# Large ribosomal subunit protein uL5 (Tc00.1047053508197.10), Trypanosoma cruzi

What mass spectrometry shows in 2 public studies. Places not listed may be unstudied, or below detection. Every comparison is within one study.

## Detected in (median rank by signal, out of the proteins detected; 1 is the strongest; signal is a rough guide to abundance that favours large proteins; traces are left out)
cultured cells — no. 83 of 1900 (1 study)
epimastigotes — no. 170 of 7500 (1 study)
cultured cells — no. 100 of 1900 (1 study)
amastigotes — no. 170 of 4700 (1 study)
trypomastigotes — no. 320 of 3400 (1 study)